Title: PE 34:2

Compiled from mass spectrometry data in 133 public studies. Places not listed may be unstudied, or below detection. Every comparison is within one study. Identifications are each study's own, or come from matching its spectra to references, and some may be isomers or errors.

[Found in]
* blood plasma (Homo sapiens) | 20 studies
* liver (Mus musculus) | 15 studies
* blood plasma (Mus musculus) | 7 studies
* blood serum (Homo sapiens) | 6 studies
* blood serum (Mus musculus) | 5 studies
* cerebral cortex (Mus musculus) | 4 studies
* blood plasma (Rattus norvegicus) | 4 studies
* head (Drosophila melanogaster) | 3 studies
* cecal contents (Mus musculus) | 3 studies
* kidney (Mus musculus) | 3 studies
* retina (Mus musculus) | 3 studies
* sciatic nerve (Mus musculus) | 3 studies
* Huh-7 Lok cells (Homo sapiens) | 2 studies
* liver (Homo sapiens) | 2 studies
* feces (Homo sapiens) | 2 studies
* feces (Mus musculus) | 2 studies
* skeletal muscle (Mus musculus) | 2 studies
* basal ganglia (Mus musculus) | 2 studies
* cerebellum (Mus musculus) | 2 studies
* hippocampus (Mus musculus) | 2 studies
* hypothalamus (Mus musculus) | 2 studies
* medulla (Mus musculus) | 2 studies
* midbrain (Mus musculus) | 2 studies
* olfactory bulb (Mus musculus) | 2 studies
* pons (Mus musculus) | 2 studies
* thalamus (Mus musculus) | 2 studies
* heart (Mus musculus) | 2 studies
* right ventricle (Ovis aries) | 2 studies
* colon (Rattus norvegicus) | 2 studies
* cultured cells (Trypanosoma brucei brucei) | 2 studies
* feces (microbial community with Homo sapiens) | 2 studies
* eggs (Aedes albopictus) | 1 study
* bulb (Allium sativum) | 1 study
* shoot (Arabidopsis thaliana) | 1 study
* seed (Arabidopsis thaliana) | 1 study
* leaf (Arabidopsis thaliana) | 1 study
* root (Arabidopsis thaliana) | 1 study
* blood plasma (Bos taurus) | 1 study
* duodenum (Canis lupus familiaris) | 1 study
* ileum (Canis lupus familiaris) | 1 study
* colon (Canis lupus familiaris) | 1 study
* rectum (Canis lupus familiaris) | 1 study
* blood plasma (Canis lupus familiaris) | 1 study
* cultured cells (Cryptococcus neoformans) | 1 study
* larva (Danio rerio) | 1 study
* fruit (Fragaria x ananassa) | 1 study
* MDA-MB-468 cells (Homo sapiens) | 1 study
* adipocytes (Homo sapiens) | 1 study
* urine (Homo sapiens) | 1 study
* kidney (Homo sapiens) | 1 study
* bronchoalveolar lavage fluid (Homo sapiens) | 1 study
* white adipose tissue (Homo sapiens) | 1 study
* Huh7 cells (Homo sapiens) | 1 study
* subcutaneous adipose tissue (Homo sapiens) | 1 study
* GSC 8-11 cells (Homo sapiens) | 1 study
* pancreatic cyst fluid (Homo sapiens) | 1 study
* skeletal muscle (Homo sapiens) | 1 study
* muscle (Homo sapiens) | 1 study
* K562 cells (Homo sapiens) | 1 study
* iPSC-derived cardiomyocytes (Homo sapiens) | 1 study
* BT-549 cells (Homo sapiens) | 1 study
* CD4+ T cells (Homo sapiens) | 1 study
* cerebrospinal fluid (Homo sapiens) | 1 study
* 22Rv1 cells (Homo sapiens) | 1 study
* BE(2) cells (Homo sapiens) | 1 study
* CHLA-122 cells (Homo sapiens) | 1 study
* CHLA-136 cells (Homo sapiens) | 1 study
* CHLA-15 cells (Homo sapiens) | 1 study
* CHLA-20 cells (Homo sapiens) | 1 study
* COG-N-145 cells (Homo sapiens) | 1 study
* hepatocytes (Homo sapiens) | 1 study
* umbilical cord blood plasma (Homo sapiens) | 1 study
* cord blood plasma (Homo sapiens) | 1 study
* HOG cells (Homo sapiens) | 1 study
* brain organoids (Homo sapiens) | 1 study
* HEK293T cells (Homo sapiens) | 1 study
* neutrophils (Homo sapiens) | 1 study
* thyroid (Homo sapiens) | 1 study
* hippocampus (Homo sapiens) | 1 study
* frontal cortex (Homo sapiens) | 1 study
* A549 cells (Homo sapiens) | 1 study
* leaf (Lactuca sativa) | 1 study
* fruit (Malus domestica) | 1 study
* whole animal (Metacarcinus magister) | 1 study
* C2C12 cells (Mus musculus) | 1 study
* adrenal gland (Mus musculus) | 1 study
* ear skin (Mus musculus) | 1 study
* eye (Mus musculus) | 1 study
* small intestine (Mus musculus) | 1 study
* testis (Mus musculus) | 1 study
* white adipose tissue (Mus musculus) | 1 study
* embryonic fibroblasts (Mus musculus) | 1 study
* embryonic stem cells (Mus musculus) | 1 study
* induced pluripotent stem cells (Mus musculus) | 1 study
* intestine (Mus musculus) | 1 study
* proximal small intestine (Mus musculus) | 1 study
* distal small intestine (Mus musculus) | 1 study
* gastric antrum (Mus musculus) | 1 study
* gastric corpus (Mus musculus) | 1 study
* dorsal root ganglion (Mus musculus) | 1 study
* macrophages (Mus musculus) | 1 study
* epididymal adipose tissue (Mus musculus) | 1 study
* RAW264.7 cells (Mus musculus) | 1 study
* entorhinal cortex (Mus musculus) | 1 study
* primary visual cortex (Mus musculus) | 1 study
* cortical neurons (Mus musculus) | 1 study
* lung airways (Mus musculus) | 1 study
* activated B cells (Mus musculus) | 1 study
* CH12 cells (Mus musculus) | 1 study
* blood serum (Mus musculus with Toxoplasma gondii) | 1 study
* brain (Mus musculus) | 1 study
* spinal cord (Mus musculus) | 1 study
* lung (Mus musculus) | 1 study
* CD8+ T cells (Mus musculus) | 1 study
* mPDAC1 cells (Mus musculus) | 1 study
* pancreatic tumor cancer cells (Mus musculus) | 1 study
* pancreatic cancer cells (Mus musculus) | 1 study
* embryonic cerebral cortex (Mus musculus) | 1 study
* CD4+ T cells (Mus musculus) | 1 study
* portal vein plasma (Mus musculus) | 1 study
* leaf (Ocimum basilicum) | 1 study
* supraspinatus muscle (Rattus norvegicus) | 1 study
* distal colon (Rattus norvegicus) | 1 study
* intestinal neoplasm (Rattus norvegicus) | 1 study
* blood serum (Rattus norvegicus) | 1 study
* hippocampus (Rattus norvegicus) | 1 study
* cortex (Rattus norvegicus) | 1 study
* hypothalamus (Rattus norvegicus) | 1 study
* gastrocnemius muscle (Rattus norvegicus) | 1 study
* skeletal muscle (vastus lateralis) (Rattus norvegicus) | 1 study
* heart (Rattus norvegicus) | 1 study
* kidney (Rattus norvegicus) | 1 study
* adrenal gland (Rattus norvegicus) | 1 study
* spleen (Rattus norvegicus) | 1 study
* ovary (Rattus norvegicus) | 1 study
* lung (Rattus norvegicus) | 1 study
* small intestine (Rattus norvegicus) | 1 study
* liver (Rattus norvegicus) | 1 study
* brown adipose tissue (Rattus norvegicus) | 1 study
* white adipose tissue (Rattus norvegicus) | 1 study
* vena cava (Rattus norvegicus) | 1 study
* cultured cells (Saccharomyces cerevisiae) | 1 study
* fruit (Solanum lycopersicum) | 1 study
* cultured cells (Veillonella parvula) | 1 study

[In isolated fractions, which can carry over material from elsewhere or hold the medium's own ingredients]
* corpus luteum, lipid droplets (Bos taurus) | 1 study
* culture medium (Cricetulus griseus) | 1 study
* frontal cortex, extracellular vesicles (Homo sapiens) | 1 study
* gastric corpus, isolated glands (Mus musculus) | 1 study
* RAW264.7 cells, dense microsomes (Mus musculus) | 1 study
* RAW264.7 cells, mitochondria (Mus musculus) | 1 study
* RAW264.7 cells, nucleus (Mus musculus) | 1 study
* RAW264.7 cells, plasma membrane (Mus musculus) | 1 study
* skeletal muscle, mitochondria (Mus musculus) | 1 study
* gastrocnemius muscle, mitochondria (Rattus norvegicus) | 1 study

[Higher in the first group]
* db/db diabetic vs db/m control, in blood plasma of mice: 2.3x (n=5)
* 2 h vs 0 h after a control-fat meal, in blood plasma of healthy adult volunteers: 1.6x (n=20)
* 4 h vs 0 h after a control-fat meal, in blood plasma of healthy adult volunteers: 1.6x (n=20)
* 4 h after control fat meal vs before the meal, in blood plasma of healthy adults: 1.7x (n=20)
* delivery vs first trimester, in maternal blood plasma from pregnant women: 2.1x (n=56)
* delivery vs first trimester, in plasma of pregnant women: 1.8x (n=44)
* after meal vs before meal, control low-fat diet, in blood plasma of rats fed a low-fat control diet: 1.7x (n=10)
* myriocin vs no myriocin, both on trans-unsaturated high-fat diet, in blood plasma of Ldlr-/- mice fed a high-fat diet enriched in trans unsaturated fatty acids: 2.6x (n=10)
* trans vs cis unsaturated high-fat diet, in blood plasma of Ldlr-/- mice fed a high-fat diet enriched in trans unsaturated fatty acids vs blood plasma of Ldlr-/- mice fed a high-fat diet enriched in cis unsaturated fatty acids: 3.9x (n=10)
* deoxycholic acid in drinking water vs plain water, both on high-fat diet, in serum of adult male C57BL/6 mice: 1.6x (n=11)
* TgLC vs TgL mice after tamoxifen, both fasted, in serum of adult mice: 4.3x (n=4)
* high fat diet vs control diet, in Chchd10 S55L mutant mice, in serum of 250-day-old female mice: 1.6x (n=6)
* phosphoethanolamine (1 day) vs control medium, in activated OT-I CD8+ T cells from mice expanded in culture: 5.5x (n=5)
* phosphoethanolamine (3 days) vs control medium, in activated OT-I CD8+ T cells from mice expanded in culture: 2.8x (n=5)
* phosphoethanolamine (5 days) vs control medium, in activated OT-I CD8+ T cells from mice expanded in culture: 3.2x (n=5)
* humanization with healthy human stool vs germ-free, in cecal contents of germ-free mice: 9.4x (n=4)
* Altered Schaedler flora colonization vs germ-free, in feces of adult male C57BL/6 mice: 14x (n=6)
* Altered Schaedler Flora colonization vs germ-free, in feces of adult C57BL/6 mice: 16x (n=7)
* CHCHD10 S55L mutant vs wild type, both on control diet, in heart of 75-day-old mice: 4.2x (n=8)
* TgLC (tamoxifen-induced LIF) vs TgL control, both fasted, in liver of TgL and TgLC transgenic mice injected with tamoxifen: 2.2x (n=8)
* TgLC (tamoxifen-induced LIF) vs TgL control, both fed, in liver of TgL and TgLC transgenic mice injected with tamoxifen: 1.5x (n=8)
* trans-fatty-acid vs cis-fatty-acid high-fat diet, in liver of Ldlr-/- mice: 1.7x (n=10)
* lipid-depleted vs lipid-replete serum, in RPMI, in KrasG12D; Trp53-null mouse pancreatic ductal adenocarcinoma cells (mPDAC1) cultured in RPMI-1640: 5.2x (n=3)
* lipid-depleted vs lipid-replete serum, in TIFM, in KrasG12D; Trp53-null mouse pancreatic ductal adenocarcinoma cells (mPDAC1) cultured in TIFM: 4.9x (n=3)
* Fads2 knockout vs wild type, in testis of 8-10 week old male C57BL/6J mice: 11x (n=3)

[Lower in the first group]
* high-fat diet vs chow diet, both with plain water, in serum of adult male C57BL/6 mice: 1.7x (n=11)
* high-fat diet vs chow diet, both with plain water, in serum of adult male C57BL/6 mice: 3.5x (n=11)
* fasted vs fed in TgL mice after tamoxifen, in serum of adult mice: 1.7x (n=4)
* high-fat diet (placebo water) vs chow diet, in cecal contents of 129S6/SvEvTac mice: 4.2x (n=4)
* high-fat diet (placebo water) vs chow diet, in cecal contents of C57BL/6J mice: 8.3x (n=3)
* metronidazole vs placebo, both on high-fat diet, in cecal contents of C57BL/6J mice: 2.5x (n=4)
* vancomycin vs placebo, both on high-fat diet, in cecal contents of C57BL/6J mice: 2.3x (n=4)
* pSymA deletion vs wild type, in intracellular metabolites of Sinorhizobium meliloti Rm2011 cells grown in M9 minimal medium with sucrose: 1.5x (n=5)
* pSymA and pSymB double deletion vs wild type, in intracellular metabolites of Sinorhizobium meliloti Rm2011 cells grown in M9 minimal medium with sucrose: 1.8x (n=5)
* high-fat diet vs control diet, at 24 weeks, in dorsal root ganglia of male C57BL/6 mice: 1.7x (n=10)
* high fat diet vs control diet, in CHCHD10 S55L heterozygous mice, in heart of 75-day-old mice: 1.7x (n=8)
* 1000 nM methotrexate (24 h) vs vehicle, in human K562 cells: 1.6x (n=10)
* aged (112 weeks) vs young (8 weeks), in liver of male C57BL/6J mice: 1.7x (n=5)
* 370 µM homocysteine for 24 h vs 100 µM methionine at 0 h, in human MDA-MB-468 breast cancer cells: 1.8x (n=4)
* 370 µM homocysteine for 48 h vs 100 µM methionine at 0 h, in human MDA-MB-468 breast cancer cells: 2.7x (n=4)
* alpha-eleostearic acid (50 uM, 24 h) vs vehicle, in TIFM plus arginine, in mouse pancreatic ductal adenocarcinoma mPDAC1 cells cultured in TIFM supplemented with arginine (1.149 mM): 1.6x (n=3)
* 10 days after rotator cuff tear vs before tear, in left supraspinatus muscle of rats: 1.6x (n=5)
* TLCD1 knockout vs wild type, in human U2OS cells: 1.8x (n=6)

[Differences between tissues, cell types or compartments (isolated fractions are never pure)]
* colon vs ileum, in Canis lupus familiaris: 38x higher (n=6)
* cord blood vs first trimester maternal plasma, in Homo sapiens: 3.7x lower (n=44)
* liver vs kidney, both saline-treated, in Mus musculus: 4.2x higher (n=5)